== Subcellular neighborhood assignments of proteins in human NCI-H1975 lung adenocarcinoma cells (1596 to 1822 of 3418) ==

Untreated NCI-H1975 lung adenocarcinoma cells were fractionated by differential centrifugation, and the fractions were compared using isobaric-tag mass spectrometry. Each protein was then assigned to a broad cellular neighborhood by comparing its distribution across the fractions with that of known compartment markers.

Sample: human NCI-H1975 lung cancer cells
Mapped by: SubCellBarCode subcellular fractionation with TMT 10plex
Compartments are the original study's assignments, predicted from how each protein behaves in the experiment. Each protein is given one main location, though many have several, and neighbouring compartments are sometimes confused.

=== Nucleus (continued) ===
FBXL3 [Q9UKT7]
FBXL6 [Q8N531]
FBXO18 [A0JLR1]
FBXO33 [Q7Z6M2]
FBXO38 [Q6PIJ6]
FBXO46 [Q6PJ61]
FBXW4 [P57775]
FBXW7 [Q969H0]
FCF1 [Q9Y324]
FEN1 [P39748]
FHL2 [Q14192]
FIBP [O43427]
FIZ1 [Q96SL8]
FKBP10 [Q96AY3]: UniProt's location: endoplasmic reticulum
FKBP14 [Q9NWM8]: UniProt's location: endoplasmic reticulum
FKBP15 [Q5T1M5]: UniProt's location: cytoplasm and cell projection
FKBP2 [P26885]: UniProt's location: endoplasmic reticulum
FKBP5 [Q13451]
FKBP7 [Q9Y680]: UniProt's location: endoplasmic reticulum
FKBP9 [O95302]: UniProt's location: endoplasmic reticulum
FMR1 [Q06787]
FNBP4 [Q8N3X1]
FOSB [P53539]
FOSL1 [P15407]
FOSL2 [P15408]
FOXC1 [Q12948]
FOXJ2 [Q9P0K8]
FOXJ3 [Q9UPW0]
FOXK1 [P85037]
FOXK2 [Q01167]
FOXM1 [Q08050]
FOXP1 [Q9H334]
FOXP4 [Q8IVH2]
FRA10AC1 [Q70Z53]
FRG1 [Q14331]
FSAF1 [Q8NDD1]
FSTL1 [Q12841]: UniProt's location: secreted
FSTL3 [O95633]
FTSJ3 [Q8IY81]
FUBP1 [Q96AE4]
FUBP3 [Q96I24]
FUCA1 [P04066]: UniProt's location: lysosome
FUCA2 [Q9BTY2]: UniProt's location: secreted
FUS [P35637]
FUT11 [Q495W5]: UniProt's location: endoplasmic reticulum
FXR1 [P51114]
FXR2 [P51116]: UniProt's location: cytoplasm and cytoplasmic ribonucleoprotein granule
FYTTD1 [Q96QD9]
G3BP1 [Q13283]
G3BP2 [Q9UN86]: UniProt's location: cytoplasm and stress granule
GABPA [Q06546]
GABPB1 [Q06547]
GABPB2 [Q8TAK5]
GALNS [P34059]: UniProt's location: lysosome
GANAB [Q14697]: UniProt's location: endoplasmic reticulum and Golgi
GAR1 [Q9NY12]
GATA6 [Q92908]
GATAD1 [Q8WUU5]
GATAD2B [Q8WXI9]
GCC1 [Q96CN9]: UniProt's location: cytoplasm and Golgi
GCC2 [Q8IWJ2]: UniProt's location: cytoplasm and Golgi
GEMIN2 [O14893]
GEMIN4 [P57678]
GEMIN8 [Q9NWZ8]
GEN1 [Q17RS7]
GFER [P55789]: UniProt's location: mitochondrion and cytoplasm
GIGYF2 [Q6Y7W6]
GIN1 [Q9NXP7]
GKAP1 [Q5VSY0]: UniProt's location: Golgi
GLA [P06280]: UniProt's location: lysosome
GLIPR1L2 [Q4G1C9]: UniProt's location: membrane
GLUD1 [P00367]: UniProt's location: mitochondrion and endoplasmic reticulum
GLUD2 [P49448]: UniProt's location: mitochondrion
GLYR1 [Q49A26]
GMCL1 [Q96IK5]
GMEB1 [Q9Y692]
GMEB2 [Q9UKD1]
GMPS [P49915]: UniProt's location: cytoplasm and cytosol
GNL2 [Q13823]
GNL3 [Q9BVP2]
GNS [P15586]: UniProt's location: lysosome
GOLGA1 [Q92805]: UniProt's location: Golgi and cytoplasmic vesicle
GOLGA4 [Q13439]: UniProt's location: cytoplasm and Golgi
GOLGA6L7 [A0A1B0GV03]
GON4L [Q3T8J9]
GON7 [Q9BXV9]
GORAB [Q5T7V8]: UniProt's location: cytoplasm and Golgi
GPALPP1 [Q8IXQ4]
GPANK1 [O95872]
GPATCH1 [Q9BRR8]
GPATCH11 [Q8N954]
GPATCH2L [Q9NWQ4]
GPATCH3 [Q96I76]
GPATCH4 [Q5T3I0]
GPATCH8 [Q9UKJ3]
GPBP1 [Q86WP2]
GPBP1L1 [Q9HC44]
GPKOW [Q92917]
GPS2 [Q13227]
GPT2 [Q8TD30]
GRHL1 [Q9NZI5]
GRHL2 [Q6ISB3]
GRN [P28799]: UniProt's location: secreted and lysosome
GRWD1 [Q9BQ67]
GSE1 [Q14687]
GTF2B [Q00403]
GTF2E1 [P29083]
GTF2E2 [P29084]
GTF2F1 [P35269]
GTF2F2 [P13984]
GTF2H1 [P32780]
GTF2H3 [Q13889]
GTF2H4 [Q92759]
GTF2I [P78347]
GTF3C1 [Q12789]
GTF3C2 [Q8WUA4]
GTF3C3 [Q9Y5Q9]
GTF3C4 [Q9UKN8]
GTF3C5 [Q9Y5Q8]
GTF3C6 [Q969F1]
GTPBP4 [Q9BZE4]
GTSE1 [Q9NYZ3]: UniProt's location: cytoplasm and cytoskeleton
GZF1 [Q9H116]
H6PD [O95479]: UniProt's location: endoplasmic reticulum
HABP4 [Q5JVS0]
HARS2 [P49590]: UniProt's location: mitochondrion
HASPIN [Q8TF76]
HAT1 [O14929]
HBP1 [O60381]
HCFC1 [P51610]
HCFC2 [Q9Y5Z7]
HDAC1 [Q13547]
HDAC2 [Q92769]
HDAC3 [O15379]
HDAC9 [Q9UKV0]
HDGF [P51858]
HDGFL2 [Q7Z4V5]
HDGFL3 [Q9Y3E1]
HDLBP [Q00341]
HDX [Q7Z353]
HEATR1 [Q9H583]
HEATR3 [Q7Z4Q2]
HECA [Q9UBI9]
HELZ [P42694]
HELZ2 [Q9BYK8]: UniProt's location: cytoplasm
HERC5 [Q9UII4]: UniProt's location: cytoplasm and perinuclear region
HES1 [Q14469]
HEXA [P06865]: UniProt's location: lysosome
HEXB [P07686]: UniProt's location: lysosome and cytoplasmic vesicle
HEXIM1 [O94992]
HEXIM2 [Q96MH2]
HIF1A [Q16665]
HIPK2 [Q9H2X6]
HIRA [P54198]
HIRIP3 [Q9BW71]
HIST1H1E [A3R0T8]
HIVEP1 [P15822]
HJURP [Q8NCD3]
HLTF [Q14527]
HMBOX1 [Q6NT76]
HMG20B [Q9P0W2]
HMGA1 [P17096]
HMGA2 [P52926]
HMGB3 [O15347]
HMGN4 [O00479]
HMGN5 [P82970]
HMGXB3 [Q12766]
HNRNPA0 [Q13151]
HNRNPA2B1 [P22626]
HNRNPA3 [P51991]
HNRNPAB [Q99729]
HNRNPC [P07910]
HNRNPD [Q14103]
HNRNPDL [O14979]
HNRNPH2 [P55795]
HNRNPH3 [P31942]
HNRNPK [P61978]
HNRNPL [P14866]
HNRNPLL [Q8WVV9]
HNRNPM [P52272]
HNRNPR [O43390]
HNRNPU [Q00839]
HNRNPUL1 [Q9BUJ2]
HNRNPUL2 [Q1KMD3]
HOMER1 [Q86YM7]: UniProt's location: cytoplasm and postsynaptic density
HOMEZ [Q8IX15]
HORMAD1 [Q86X24]
HOXA10 [P31260]
HOXD4 [P09016]
HP1BP3 [Q5SSJ5]
HSD17B8 [Q92506]: UniProt's location: mitochondrion
HSF1 [Q00613]
HSP90B1 [P14625]: UniProt's location: endoplasmic reticulum and sarcoplasmic reticulum lumen
HSPA5 [P11021]: UniProt's location: endoplasmic reticulum and melanosome
HTATSF1 [O43719]
HUS1 [O60921]
HYOU1 [Q9Y4L1]: UniProt's location: endoplasmic reticulum
IARS2 [Q9NSE4]: UniProt's location: mitochondrion
IBTK [Q9P2D0]
ID1 [P41134]
IDH3A [P50213]: UniProt's location: mitochondrion
IDH3G [P51553]: UniProt's location: mitochondrion
IER2 [Q9BTL4]
IFI16 [Q16666]
IFT20 [Q8IY31]: UniProt's location: Golgi and cytoplasm
IGF2BP1 [Q9NZI8]
IGF2BP2 [Q9Y6M1]
IGF2BP3 [O00425]
IGFBP2 [P18065]: UniProt's location: secreted
IGFN1 [Q86VF2]
IGHMBP2 [P38935]
IK [Q13123]
IKZF3 [Q9UKT9]
ILKAP [Q9H0C8]: UniProt's location: cytoplasm
IMP3 [Q9NV31]
IMP4 [Q96G21]
INCENP [Q9NQS7]
ING1 [Q9UK53]
ING4 [Q9UNL4]
INIP [Q9NRY2]
INO80 [Q9ULG1]
INO80E [Q8NBZ0]
INTS10 [Q9NVR2]
INTS13 [Q9NVM9]
INTS14 [Q96SY0]
INTS2 [Q9H0H0]
INTS3 [Q68E01]